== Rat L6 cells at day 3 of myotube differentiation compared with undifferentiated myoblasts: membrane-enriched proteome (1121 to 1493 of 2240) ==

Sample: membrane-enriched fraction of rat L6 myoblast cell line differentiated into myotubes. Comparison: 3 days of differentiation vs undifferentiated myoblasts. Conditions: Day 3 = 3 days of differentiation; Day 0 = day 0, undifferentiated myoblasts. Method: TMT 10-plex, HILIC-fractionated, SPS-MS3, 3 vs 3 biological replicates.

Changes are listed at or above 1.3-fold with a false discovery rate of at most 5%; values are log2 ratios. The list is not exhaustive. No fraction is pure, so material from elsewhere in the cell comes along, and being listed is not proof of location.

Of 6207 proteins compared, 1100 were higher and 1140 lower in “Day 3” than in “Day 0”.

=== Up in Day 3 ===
Trim3 (Isoform of O70277, Tripartite motif protein 3, isoform CRA_a): +0.6, 3/3 agree; Ppp1ca (Serine/threonine-protein phosphatase PP1-alpha catalytic subunit): +0.6, 3/3 agree; Ireb2 (Isoform of Q62751, Iron-responsive element-binding protein 2): +0.6, 3/3 agree; Setd2 (Protein Setd2): +0.6, 3/3 agree; LOC499770 (Protein LOC499770): +0.6, 2/2 agree; RGD1304884 (Protein RGD1304884): +0.6, 3/3 agree; Chlsn (Cholesin): +0.6, 3/3 agree; Fis1 (Mitochondrial fission 1 protein): +0.6, 3/3 agree.
Akap2 (Isoform of Q5U301, A-kinase anchor protein 2): +0.6, 3/3 agree; Mapk14 (Isoform of P70618, Mitogen-activated protein kinase): +0.6, 3/3 agree; Aff4 (AF4/FMR2 family, member 4 (Predicted)): +0.6, 3/3 agree; Uvrag (Protein Uvrag): +0.6, 3/3 agree; Akr1a1 (Aldo-keto reductase family 1 member A1): +0.6, 3/3 agree; Pitx2 (Pituitary homeobox 2): +0.6, 3/3 agree; Gabpa (GA repeat binding protein, alpha (Predicted)): +0.6, 3/3 agree; Trappc6b (Protein Trappc6b): +0.6, 3/3 agree.
Casq1 (Calsequestrin-1): +0.6, 3/3 agree; Eps15 (Protein Eps15): +0.6, 3/3 agree; Dhx32 (Protein Dhx32): +0.6, 3/3 agree; Tmem256 (Protein Tmem256): +0.6, 3/3 agree; Fam21c (Isoform of Q80X08, Protein Fam21c): +0.6, 3/3 agree; Dcun1d5 (DCN1-like protein 5): +0.6, 3/3 agree; Adrm1 (Proteasomal ubiquitin receptor ADRM1): +0.6, 3/3 agree; Vps26a (Vacuolar protein sorting-associated protein 26A): +0.6, 3/3 agree.
Tmem184b (Protein Tmem184b): +0.6, 3/3 agree; Hsd17b10 (Isoform of O70351, 3-hydroxyacyl-CoA dehydrogenase type-2): +0.6, 3/3 agree; Scp2 (Isoform of P11915, Non-specific lipid-transfer protein): +0.6, 3/3 agree; Acot9 (Acyl-CoA thioesterase 9): +0.6, 3/3 agree; Htatsf1 (HIV TAT specific factor 1 (Predicted)): +0.6, 3/3 agree; Smpd1 (Sphingomyelin phosphodiesterase): +0.6, 3/3 agree; Psmd6 (Proteasome (Prosome, macropain) 26S subunit, non-ATPase, 6): +0.6, 3/3 agree; Rbm12 (Protein Rbm12): +0.6, 3/3 agree.
Toe1 (Protein Toe1): +0.6, 3/3 agree; Gorasp1 (Golgi reassembly-stacking protein 1): +0.6, 3/3 agree; RGD1310712 (Protein RGD1310712): +0.6, 3/3 agree; Trappc3 (Trafficking protein particle complex subunit 3): +0.6, 3/3 agree; Fahd2a (Oxaloacetate tautomerase Fahd2a, mitochondrial): +0.6, 2/2 agree; Mthfs (5-formyltetrahydrofolate cyclo-ligase): +0.6, 2/2 agree; Ywhab (14-3-3 protein beta/alpha): +0.6, 3/3 agree; Arhgef10l (Protein Arhgef10l): +0.6, 3/3 agree.
Utp6 (Protein Utp6): +0.6, 3/3 agree; Kri1 (Protein Kri1): +0.6, 3/3 agree; Tlk2 (Protein Tlk2): +0.6, 2/2 agree; RGD1561590 (Protein RGD1561590): +0.6, 3/3 agree; Ccs (Isoform of Q9JK72, Copper chaperone for superoxide dismutase): +0.6, 3/3 agree; Tsen2 (tRNA-splicing endonuclease subunit Sen2): +0.6, 3/3 agree; Sytl1 (Protein Sytl1): +0.6, 3/3 agree; Mad1l1 (Protein Mad1l1): +0.6, 3/3 agree.
Nars2 (Protein Nars2): +0.6, 3/3 agree; Armt1 (Damage-control phosphatase ARMT1): +0.6, 3/3 agree; Psmd8 (Protein Psmd8): +0.6, 3/3 agree; Vsnl1 (Visinin-like protein 1): +0.6, 3/3 agree; Arsb (Isoform of P50430, Arylsulfatase B): +0.6, 3/3 agree; Nutf2 (Nuclear transport factor 2): +0.6, 3/3 agree; Otub1 (Ubiquitin thioesterase OTUB1): +0.6, 3/3 agree; Pgls (Isoform of P85971, 6-phosphogluconolactonase): +0.6, 3/3 agree.
Sgcd (Protein Sgcd): +0.6, 3/3 agree; Mkrn2 (Makorin, ring finger protein, 2): +0.6, 2/2 agree; Mrpl51 (Mitochondrial ribosomal protein L51 (Predicted)): +0.6, 3/3 agree; RGD1308134 (Protein RGD1308134): +0.6, 2/2 agree; Ccdc141 (Coiled-coil domain-containing protein 141): +0.6, 3/3 agree; Peg3 (Protein phosphatase 1 regulatory subunit 15A): +0.6, 3/3 agree; Gstp1 (Glutathione S-transferase P): +0.6, 3/3 agree; Oxsm (3-oxoacyl-[acyl-carrier-protein] synthase, mitochondrial): +0.6, 3/3 agree.
Sucla2 (Succinyl-CoA ligase subunit beta): +0.6, 3/3 agree; Nup43 (LOC683983 protein): +0.6, 3/3 agree; Ell (Protein Ell): +0.6, 3/3 agree; Uprt (Protein Uprt): +0.6, 3/3 agree; Uckl1 (Uridine kinase): +0.6, 3/3 agree; Dld (Dihydrolipoyl dehydrogenase, mitochondrial): +0.6, 3/3 agree; Dohh (Deoxyhypusine hydroxylase): +0.6, 3/3 agree; LOC102547059 (Isoform of D4A8J5, Protein LOC102547059): +0.6, 2/2 agree.
Pfn2 (Isoform of Q9EPC6, Profilin): +0.6, 3/3 agree; Mob4 (MOB-like protein phocein): +0.6, 3/3 agree; Etfdh (Isoform of Q6UPE1, Electron transfer flavoprotein-ubiquinone oxidoreductase, mitochondrial): +0.6, 3/3 agree; Ublcp1 (Isoform of Q5FWT7, Ubiquitin-like domain-containing CTD phosphatase 1): +0.6, 3/3 agree; Tpmt (Isoform of Q9Z0T0, Thiopurine S-methyltransferase): +0.6, 3/3 agree; Samd8 (Protein Samd8): +0.6, 3/3 agree; Tmcc2 (Protein Tmcc2): +0.6, 3/3 agree; Bag5 (BAG family molecular chaperone regulator 5): +0.6, 3/3 agree.
Gnai3 (Guanine nucleotide-binding protein G(i) subunit alpha-3): +0.6, 3/3 agree; Tmem126a (Transmembrane protein 126A): +0.6, 3/3 agree; A0A0G2K5D3 (Uncharacterized protein): +0.6, 3/3 agree; Brap (Protein Brap): +0.6, 3/3 agree; Stk39 (STE20/SPS1-related proline-alanine-rich protein kinase): +0.6, 2/2 agree; Vps29 (Isoform of B2RZ78, Vacuolar protein sorting-associated protein 29): +0.6, 3/3 agree; Eef1a1 (Elongation factor 1-alpha 1): +0.6, 3/3 agree; Pfkm (Isoform of P47858, ATP-dependent 6-phosphofructokinase): +0.6, 3/3 agree.
Wdr26 (WD repeat-containing protein 26): +0.6, 3/3 agree; Anp32e (Acidic leucine-rich nuclear phosphoprotein 32 family member E): +0.6, 3/3 agree; Lnpep (Leucyl-cystinyl aminopeptidase): +0.6, 3/3 agree; Hsdl1 (Inactive hydroxysteroid dehydrogenase-like protein 1): +0.6, 3/3 agree; Echdc1 (Ethylmalonyl-CoA decarboxylase): +0.6, 3/3 agree; Myo1c (Unconventional myosin-Ic): +0.6, 3/3 agree; Cltb (Clathrin light chain B): +0.6, 3/3 agree; Lamp1 (Lysosome-associated membrane glycoprotein 1): +0.6, 3/3 agree.
Pdk1 (Isoform of Q63065,): +0.6, 3/3 agree; Arhgef5 (Protein Arhgef5): +0.5, 3/3 agree; Oxr1 (Isoform of Q4V8B0, Oxidation resistance protein 1): +0.5, 3/3 agree; Bsg (Basigin): +0.5, 3/3 agree; Ube2d3 (Isoform of P61078, Ubiquitin-conjugating enzyme E2 D3): +0.5, 3/3 agree; Nck1 (Protein Nck1): +0.5, 3/3 agree; Mccc1 (Isoform of Q5I0C3, Methylcrotonoyl-CoA carboxylase subunit alpha, mitochondrial): +0.5, 3/3 agree; Jmjd6 (Bifunctional arginine demethylase and lysyl-hydroxylase JMJD6): +0.5, 3/3 agree.
Nub1 (Protein Nub1): +0.5, 3/3 agree; Mcee (Methylmalonyl CoA epimerase (Predicted), isoform CRA_d): +0.5, 3/3 agree; Commd6 (Protein Commd6): +0.5, 3/3 agree; Shmt1 (Serine hydroxymethyltransferase): +0.5, 3/3 agree; Adh5 (Alcohol dehydrogenase class-3): +0.5, 3/3 agree; Aldh6a1 (Isoform of Q02253, Aldehyde dehydrogenase family 6, subfamily A1, isoform CRA_b): +0.5, 3/3 agree; Uchl3 (Isoform of Q91Y78, Ubiquitin carboxyl-terminal hydrolase): +0.5, 3/3 agree; Pin1 (Peptidylprolyl cis/trans isomerase, NIMA-interacting 1): +0.5, 3/3 agree.
Cpsf3 (Cleavage and polyadenylation specificity factor 3, isoform CRA_a): +0.5, 3/3 agree; Ndufaf7 (Protein arginine methyltransferase NDUFAF7, mitochondrial): +0.5, 3/3 agree; LOC100911674 (Protein LOC100911674): +0.5, 3/3 agree; LOC685619 (Protein LOC685619): +0.5, 3/3 agree; Acadl (Long-chain specific acyl-CoA dehydrogenase, mitochondrial): +0.5, 3/3 agree; Get1 (Guided entry of tail-anchored proteins factor 1): +0.5, 3/3 agree; Pald1 (Protein Pald1): +0.5, 3/3 agree; Rnf40 (E3 ubiquitin-protein ligase BRE1B): +0.5, 3/3 agree.
Eif5a (Eukaryotic translation initiation factor 5A-1): +0.5, 3/3 agree; Glod4 (Glyoxalase domain-containing protein 4): +0.5, 3/3 agree; Acbd6 (Acyl-CoA-binding domain-containing protein 6): +0.5, 3/3 agree; Nasp (Nuclear autoantigenic sperm protein): +0.5, 3/3 agree; Eif2d (Eukaryotic translation initiation factor 2D): +0.5, 3/3 agree; Josd2 (Protein Josd2): +0.5, 3/3 agree; Wtap (Protein Wtap): +0.5, 3/3 agree; Vps25 (Vacuolar protein-sorting-associated protein 25): +0.5, 3/3 agree.
Cyb5r3 (NADH-cytochrome b5 reductase 3): +0.5, 3/3 agree; Hk2 (Hexokinase-2): +0.5, 3/3 agree; Stat3 (Signal transducer and activator of transcription 3): +0.5, 3/3 agree; Jph2 (Junctophilin-2): +0.5, 3/3 agree; Ndor1 (NADPH-dependent diflavin oxidoreductase 1): +0.5, 3/3 agree; Nit1 (Deaminated glutathione amidase): +0.5, 3/3 agree; Idi1 (Isoform of O35760, Isopentenyl-diphosphate Delta-isomerase 1): +0.5, 3/3 agree; Cul2 (Protein Cul2): +0.5, 3/3 agree.
Adam15 (Disintegrin and metalloproteinase domain-containing protein 15): +0.5, 3/3 agree; Tlk1 (Protein Tlk1): +0.5, 3/3 agree; Irf2bp1 (Interferon regulatory factor 2 binding protein 1 (Predicted)): +0.5, 3/3 agree; Ogdh (2-oxoglutarate dehydrogenase complex component E1): +0.5, 3/3 agree; Vps33a (Isoform of Q63615, Vacuolar protein sorting-associated protein 33A): +0.5, 3/3 agree; Uba1 (Ubiquitin-like modifier-activating enzyme 1): +0.5, 3/3 agree; Mief2 (Protein Mief2): +0.5, 3/3 agree; Pebp1 (Phosphatidylethanolamine-binding protein 1): +0.5, 3/3 agree.
Trmt1l (tRNA (guanine(27)-N(2))-dimethyltransferase): +0.5, 3/3 agree; Kmt2d (Isoform of P80385, 5'-AMP-activated protein kinase subunit gamma-1): +0.5, 3/3 agree; Acadvl (Isoform of P45953, Acyl-Coenzyme A dehydrogenase, very long chain): +0.5, 3/3 agree; Crk (Adapter molecule crk): +0.5, 3/3 agree; Trappc4 (Isoform of Q69BT7, RCG58353, isoform CRA_e): +0.5, 3/3 agree; Nmral1 (Isoform of P86172, NmrA-like family domain-containing protein 1): +0.5, 3/3 agree; Fam118b (Protein FAM118B): +0.5, 3/3 agree; Dctn2 (Isoform of Q6AYH5, Dynactin subunit 2): +0.5, 3/3 agree.
Sgta (Small glutamine-rich tetratricopeptide repeat-containing protein alpha): +0.5, 3/3 agree; Galk2 (N-acetylgalactosamine kinase): +0.5, 3/3 agree; Cmas (Isoform of P69060, Cytidine monophosphate N-acetylneuraminic acid synthetase): +0.5, 3/3 agree; Speg (Striated muscle-specific serine/threonine-protein kinase): +0.5, 3/3 agree; Mpp6 (Protein Mpp6): +0.5, 3/3 agree; Gnl3l (Protein Gnl3l): +0.5, 3/3 agree; Utp14a (Protein Utp14a): +0.5, 3/3 agree; Ikbkg (NF-kappa-B essential modulator): +0.5, 3/3 agree.
RGD1565536 (Protein RGD1565536): +0.5, 3/3 agree; Aldh9a1 (Isoform of Q9JLJ3, 4-trimethylaminobutyraldehyde dehydrogenase): +0.5, 3/3 agree; Atp6v1c1 (V-type proton ATPase subunit C 1): +0.5, 3/3 agree; Utrn (Utrophin): +0.5, 3/3 agree; Larp7 (La-related protein 7): +0.5, 3/3 agree; Ash2l (Protein Ash2l): +0.5, 3/3 agree; Scamp1 (Secretory carrier-associated membrane protein 1): +0.5, 3/3 agree; Twistnb (Protein Twistnb): +0.5, 3/3 agree.
Zer1 (Protein Zer1): +0.5, 3/3 agree; Tdrd7 (Tudor domain-containing protein 7): +0.5, 3/3 agree; Lig3 (DNA ligase): +0.5, 3/3 agree; Sntb2 (Protein Sntb2): +0.5, 3/3 agree; Msi2 (Protein Msi2): +0.5, 3/3 agree; Cpt2 (Carnitine O-palmitoyltransferase 2, mitochondrial): +0.5, 3/3 agree; Selplg (Protein Selplg): +0.5, 3/3 agree; Cox19 (Protein Cox19): +0.5, 3/3 agree.
Ppp1cc (Serine/threonine-protein phosphatase PP1-gamma catalytic subunit): +0.5, 3/3 agree; Rhob (Rho-related GTP-binding protein RhoB): +0.5, 3/3 agree; Babam1 (BRISC and BRCA1-A complex member 1): +0.5, 3/3 agree; Ppil4 (Protein Ppil4): +0.5, 3/3 agree; Dlat (Dihydrolipoyllysine-residue acetyltransferase component of pyruvate dehydrogenase complex, mitochondrial): +0.5, 3/3 agree; Man2c1 (Isoform of P21139, Alpha-mannosidase): +0.5, 3/3 agree; Cbr4 (Isoform of Q7TS56, Carbonic reductase 4, isoform CRA_a): +0.5, 3/3 agree; Pdhx (Isoform of Q7TQ85, Protein Pdhx): +0.5, 3/3 agree.
Stx16 (Protein Stx16): +0.5, 3/3 agree; Stat5b (Isoform of P52632, RCG34857): +0.5, 3/3 agree.

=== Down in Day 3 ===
Rbmxrtl (RNA-binding motif protein, X chromosome retrogene-like): -0.6, 3/3 agree; Cdan1 (Protein Cdan1): -0.6, 3/3 agree; Atrnl1 (Protein Atrnl1): -0.6, 3/3 agree; Gar1 (H/ACA ribonucleoprotein complex subunit 1): -0.6, 3/3 agree; Fbl (rRNA 2'-O-methyltransferase fibrillarin): -0.6, 3/3 agree; Alkbh1 (Protein Alkbh1): -0.6, 3/3 agree; Usp33 (Protein Usp33): -0.6, 3/3 agree; Ext1 (Protein Ext1): -0.6, 3/3 agree; Stag1 (Protein Stag1): -0.6, 3/3 agree.
Eva1b (Fam176b protein): -0.6, 3/3 agree; Tagln2 (Transgelin-2): -0.6, 3/3 agree; Luc7l (LUC7-like (S. cerevisiae), isoform CRA_b): -0.6, 2/2 agree; Pcdhgc3 (Protein Pcdhgc3): -0.6, 3/3 agree; Slit2 (Isoform of Q9WVC1, Slit homolog 2 protein): -0.6, 3/3 agree; Tgfbr2 (Isoform of P38438, TGF-beta receptor type-2): -0.6, 3/3 agree; Sfpq (Protein Sfpq): -0.6, 3/3 agree; Hsp90b1 (Isoform of Q66HD0, Endoplasmin): -0.6, 3/3 agree; Numa1 (Isoform of F7FF45, Protein Numa1): -0.6, 3/3 agree.
Pard6g (Protein Pard6g): -0.6, 2/2 agree; Mbtps2 (Protein Mbtps2): -0.6, 3/3 agree; Smim7 (Small integral membrane protein 7): -0.6, 3/3 agree; Tmx2 (Thioredoxin-related transmembrane protein 2): -0.6, 3/3 agree; Hmga1 (High mobility group protein HMG-I/HMG-Y): -0.6, 3/3 agree; Ugdh (Isoform of O70199, UDP-glucose 6-dehydrogenase): -0.6, 3/3 agree; Plxdc1 (ADP-ribosylation factor-like 12 (Predicted)): -0.6, 3/3 agree; Pttg1ip (Pituitary tumor-transforming gene 1 protein-interacting protein): -0.6, 3/3 agree; Yipf1 (Protein YIPF1): -0.6, 2/2 agree.
B4galt5 (Protein B4galt5): -0.6, 3/3 agree; LOC100912478 (Vacuolar ATPase assembly integral membrane protein Vma21): -0.6, 3/3 agree; Sirpa (Tyrosine-protein phosphatase non-receptor type substrate 1): -0.6, 3/3 agree; Sigmar1 (Sigma non-opioid intracellular receptor 1): -0.6, 3/3 agree; Vrk1 (Protein Vrk1): -0.6, 3/3 agree; Tctn2 (Tectonic-2): -0.6, 3/3 agree; Zbtb11 (Protein Zbtb11): -0.6, 3/3 agree; Rgma (Protein Rgma): -0.6, 3/3 agree; Igf1r (Insulin-like growth factor 1 receptor): -0.6, 3/3 agree.
Aatf (Protein AATF): -0.6, 3/3 agree; Srd5a3 (Polyprenal reductase): -0.6, 3/3 agree; Ankrd46 (Ankyrin repeat domain-containing protein 46): -0.6, 3/3 agree; Cdk1 (Cyclin-dependent kinase 1): -0.6, 3/3 agree; Emb (Embigin): -0.6, 3/3 agree; Daam1 (Dishevelled associated activator of morphogenesis 1 (Predicted)): -0.6, 3/3 agree; Rab32 (Protein Rab32): -0.6, 3/3 agree; Selenok (Selenoprotein K): -0.6, 3/3 agree; Stt3b (Protein Stt3b): -0.6, 3/3 agree.
Stag2 (Protein Stag2): -0.6, 3/3 agree; Tmem41b (Transmembrane protein 41B): -0.6, 3/3 agree; Ctnnd1 (Catenin (Cadherin associated protein), delta 1 (Predicted), isoform CRA_a): -0.6, 3/3 agree; Lig1 (Isoform of Q9JHY8, DNA ligase): -0.6, 3/3 agree; Tbl2 (Protein Tbl2): -0.6, 3/3 agree; Nupl2 (Protein Nupl2): -0.6, 3/3 agree; Srsf7 (Protein Srsf7): -0.6, 3/3 agree; Fhod1 (Protein Fhod1): -0.6, 3/3 agree; Tmem179b (Protein Tmem179b): -0.6, 3/3 agree.
Pcnxl3 (Protein Pcnxl3): -0.6, 3/3 agree; Atad2 (Protein Atad2): -0.6, 3/3 agree; 2900026A02Rik (Protein 2900026A02Rik): -0.6, 3/3 agree; Vmp1 (Vacuole membrane protein 1): -0.6, 3/3 agree; Gtpbp4 (Isoform of Q99P77, Nucleolar GTP-binding protein 1): -0.6, 3/3 agree; Raly (Isoform of E9PTI6, Protein Raly): -0.6, 3/3 agree; Abcg3l1 (ATP-binding cassette, sub-family G (WHITE), member 3-like 1): -0.6, 3/3 agree; Sema4c (Protein Sema4c): -0.6, 3/3 agree; A0A0G2K613 (Uncharacterized protein): -0.6, 3/3 agree.
Cdh13 (Cadherin 13): -0.6, 3/3 agree; Dlg3 (Isoform of Q62936, Disks large homolog 3): -0.6, 2/2 agree; Plp2 (Proteolipid protein 2): -0.6, 3/3 agree; S1pr2 (Sphingosine 1-phosphate receptor 2): -0.6, 3/3 agree; Znfx1 (NFX1-type zinc finger-containing protein 1): -0.6, 3/3 agree; Cstf3 (Protein Cstf3): -0.6, 3/3 agree; Ncoa4 (Nuclear receptor coactivator 4): -0.6, 3/3 agree; Spcs1 (Protein Spcs1): -0.6, 3/3 agree; Mybbp1a (Myb-binding protein 1A): -0.6, 3/3 agree.
Gxylt2 (Protein Gxylt2): -0.6, 3/3 agree; Bcap29 (B-cell receptor-associated protein 29): -0.6, 3/3 agree; Ubiad1 (UbiA prenyltransferase domain-containing protein 1): -0.6, 3/3 agree; Hist1h2ak (Histone H2A): -0.6, 2/2 agree; Exog (Endonuclease G-like 1 (Predicted), isoform CRA_d): -0.6, 3/3 agree; Prrc1 (Isoform of Q3T1I4, Protein PRRC1): -0.6, 3/3 agree; Tmem189 (Protein Tmem189): -0.6, 3/3 agree; Pkd2 (Protein Pkd2): -0.6, 3/3 agree; Tmem129 (Protein LOC688176): -0.6, 3/3 agree.
Kifc1 (Kinesin-like protein KIFC1): -0.6, 3/3 agree; Fanci (Protein Fanci): -0.6, 3/3 agree; Cybc1 (Cytochrome b-245 chaperone 1): -0.6, 3/3 agree; Rab33b (Protein Rab33b): -0.6, 3/3 agree; Rdh11 (NADP-retinol dehydrogenase): -0.6, 3/3 agree; Mest (Mesoderm-specific transcript homolog protein): -0.6, 3/3 agree; Xpo1 (Exportin-1): -0.6, 3/3 agree; Zdhhc20 (Palmitoyltransferase): -0.6, 3/3 agree; LOC100362298 (Protein LOC100362298): -0.6, 3/3 agree.
Mgst1 (Microsomal glutathione S-transferase 1): -0.6, 3/3 agree; Rpl6-ps1 (60S ribosomal protein L6): -0.6, 3/3 agree; Dhrs13 (Protein Dhrs13): -0.6, 3/3 agree; Wasf2 (Protein Wasf2): -0.6, 3/3 agree; Mxra8 (Isoform of Q5XI43, Limitrin, isoform CRA_b): -0.6, 3/3 agree; Kras (GTPase KRas): -0.6, 3/3 agree; Ptpn1 (Tyrosine-protein phosphatase non-receptor type 1): -0.6, 3/3 agree; Phip (Protein Phip): -0.6, 3/3 agree; Lsm14a (Lsm14a protein): -0.6, 3/3 agree.
Cyb5b (Cytochrome b5 type B): -0.6, 3/3 agree; Gnl2 (Guanine nucleotide binding protein-like 2 (Nucleolar)): -0.6, 3/3 agree; Cdc42ep1 (Cdc42 effector protein 1): -0.6, 3/3 agree; Slc31a1 (High affinity copper uptake protein 1): -0.6, 3/3 agree; RGD1562953 (Protein LOC100361311): -0.6, 3/3 agree; Fndc3a (Fibronectin type III domain containing 3a (Predicted), isoform CRA_a): -0.6, 3/3 agree; Rab27b (Ras-related protein Rab-27B): -0.6, 3/3 agree; RGD1565131 (Ribosomal protein L15): -0.6, 2/2 agree; Abcc4 (ATP-binding cassette subfamily C member 4): -0.6, 3/3 agree.
RGD1310769 (Protein RGD1310769): -0.6, 3/3 agree; Jam3 (Junctional adhesion molecule C): -0.6, 3/3 agree; Clptm1l (Protein Clptm1l): -0.6, 3/3 agree; Dhcr24 (Delta(24)-sterol reductase): -0.6, 3/3 agree; Hs6st1 (Heparan sulfate 6-O-sulfotransferase 1 (Predicted)): -0.6, 3/3 agree; Tap2 (Antigen peptide transporter 2): -0.6, 3/3 agree; Psip1 (Isoform of Q812D1, PC4 and SFRS1 interacting protein 1): -0.6, 3/3 agree; Lzts2 (Isoform of Q3LUD4, Leucine zipper putative tumor suppressor 2): -0.6, 3/3 agree; Dnmt1 (Isoform of Q9Z330, DNA (cytosine-5)-methyltransferase): -0.6, 3/3 agree.
Bpnt2 (Golgi-resident adenosine 3',5'-bisphosphate 3'-phosphatase): -0.6, 3/3 agree; Lfng (Beta-1,3-N-acetylglucosaminyltransferase lunatic fringe): -0.6, 3/3 agree; Tmem263 (Protein Tmem263): -0.6, 3/3 agree; Wdhd1 (Protein Wdhd1): -0.6, 3/3 agree; Abcg3l3 (Isoform of D4A896, Protein Abcg3l3): -0.6, 3/3 agree; Diaph1 (Protein diaphanous homolog 1): -0.6, 3/3 agree; Nol12 (Nucleolar protein 12): -0.6, 3/3 agree; Slc35b2 (D-serine modulator-1): -0.6, 3/3 agree; Tjp2 (Protein Tjp2): -0.6, 3/3 agree.
Hmgb3 (Hmgb3 protein): -0.6, 3/3 agree; Gpc1 (Isoform of P35053, Glypican-1): -0.6, 3/3 agree; Ykt6 (Synaptobrevin homolog YKT6): -0.6, 3/3 agree; Gpr176 (Probable G-protein coupled receptor 176): -0.6, 3/3 agree; Rnf6 (Protein Rnf6): -0.6, 3/3 agree; Kmt2b (Protein Kmt2b): -0.6, 3/3 agree; Cd99 (Cd99 protein): -0.6, 3/3 agree; Gemin5 (Protein Gemin5): -0.6, 3/3 agree; Pomt1 (Protein O-mannosyl-transferase 1): -0.6, 3/3 agree.
Rab5c (Protein Rab5c): -0.6, 3/3 agree; Fkbp11 (Isoform of P61206, Peptidyl-prolyl cis-trans isomerase): -0.6, 3/3 agree; Rpl4 (Isoform of P50878, 60S ribosomal protein L4): -0.6, 3/3 agree; Smim14 (Small integral membrane protein 14): -0.6, 3/3 agree; Mdfic (MyoD family inhibitor domain containing (Predicted), isoform CRA_a): -0.6, 3/3 agree; Rpl35 (Large ribosomal subunit protein uL29): -0.6, 3/3 agree; Myl6 (Isoform of Q64119, Protein LOC102551071): -0.6, 3/3 agree; Kpna3 (Importin subunit alpha): -0.6, 3/3 agree; Pitpnb (Isoform of P53812, Phosphatidylinositol transfer protein beta isoform): -0.6, 3/3 agree.
Coq2 (Isoform of Q499N4, 4-hydroxybenzoate polyprenyltransferase, mitochondrial): -0.6, 3/3 agree; Ctnnb1 (Isoform of Q9WU82, Catenin (Cadherin associated protein), beta 1, isoform CRA_a): -0.6, 3/3 agree; Api5 (Api5 protein): -0.6, 3/3 agree; Phc1 (Polyhomeotic-like 1 (Drosophila) (Predicted)): -0.6, 2/2 agree; RGD1565183 (Isoform of P17702, Protein LOC100362069): -0.6, 3/3 agree; LOC100911987 (Protein LOC100911987): -0.6, 3/3 agree; Ncl (Isoform of P13383, Nucleolin): -0.6, 3/3 agree; Vamp4 (Protein Vamp4): -0.6, 3/3 agree; Tsr3 (Probable ribosome biogenesis protein C16orf42 homolog): -0.6, 2/2 agree.
Cyfip1 (Cytoplasmic FMR1 interacting protein 1 (Predicted)): -0.6, 3/3 agree; Chpf (Chondroitin polymerizing factor): -0.6, 3/3 agree; Slc30a6 (Protein Slc30a6): -0.6, 3/3 agree; A0A0G2JZN4 (Uncharacterized protein): -0.6, 3/3 agree; Rab43 (Ras-related protein Rab-43): -0.6, 3/3 agree; Mospd2 (Protein Mospd2): -0.6, 3/3 agree; Asph (Protein Asph): -0.6, 3/3 agree; Rpa2 (Replication protein A 32 kDa subunit): -0.6, 3/3 agree; Dimt1 (rRNA adenine N(6)-methyltransferase): -0.6, 3/3 agree.
Mak16 (MAK16 homolog (S. cerevisiae)): -0.6, 3/3 agree; RGD1309362 (Interferon-gamma-inducible GTPase Ifgga1 protein): -0.6, 3/3 agree; Arl13b (Protein Arl13b): -0.6, 3/3 agree; Timeless (Isoform of Q9Z2Y1, Protein timeless homolog): -0.6, 2/2 agree; Prrc2a (Protein PRRC2A): -0.6, 3/3 agree; Selt (Isoform of Q1H5H1, Selenoprotein T): -0.6, 3/3 agree; Pxylp1 (2-phosphoxylose phosphatase 1): -0.6, 3/3 agree; Tgfb3 (Transforming growth factor beta-3 proprotein): -0.6, 3/3 agree; Rps2 (Small ribosomal subunit protein uS5): -0.6, 3/3 agree.
Pgap1 (GPI inositol-deacylase): -0.6, 3/3 agree; Stt3a (Isoform of Q91ZN7, Protein Stt3a): -0.6, 3/3 agree; Ccdc137 (Protein Ccdc137): -0.6, 3/3 agree; Ermp1 (Isoform of Q6UPR8, Endoplasmic reticulum metallopeptidase 1): -0.6, 3/3 agree; Eml4 (Protein Eml4): -0.6, 3/3 agree; Slco3a1 (Isoform of Q99N02, Solute carrier organic anion transporter family member): -0.6, 3/3 agree; Spcs3 (Isoform of Q568Z4, Signal peptidase complex subunit 3): -0.5, 3/3 agree; Arfrp1 (ADP-ribosylation factor-related protein 1): -0.5, 3/3 agree; Gnptg (Gnptg protein): -0.5, 3/3 agree.
Ccdc115 (Coiled-coil domain containing 115): -0.5, 3/3 agree; Parp16 (Isoform of Q5U2Q4, Poly): -0.5, 3/3 agree; Sun2 (Protein Sun2): -0.5, 3/3 agree; Ephb2 (Receptor protein-tyrosine kinase): -0.5, 3/3 agree; Stx5 (Syntaxin-5): -0.5, 3/3 agree; Dipk1b (Divergent protein kinase domain 1B): -0.5, 3/3 agree; Pdia4 (Isoform of P38659, Protein disulfide-isomerase A4): -0.5, 3/3 agree.